fucK, L-fuculokinase, Akkermansia muciniphila [B2UN37]

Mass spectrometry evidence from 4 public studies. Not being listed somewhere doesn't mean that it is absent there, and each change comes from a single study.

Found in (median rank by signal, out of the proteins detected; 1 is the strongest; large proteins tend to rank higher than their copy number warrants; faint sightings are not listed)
cultured cells [rank 650 of 1400 (3 studies, 270 to 970)]

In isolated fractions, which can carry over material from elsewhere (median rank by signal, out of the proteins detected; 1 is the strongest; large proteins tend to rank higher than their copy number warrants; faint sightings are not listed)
cultured cells, EV-free supernatant [rank 270 of 1000 (1 study)]

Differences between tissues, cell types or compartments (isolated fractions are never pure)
extracellular vesicles vs EV-free supernatant [secreted fractions of Akkermansia muciniphila culture medium]: 30× lower (n=3)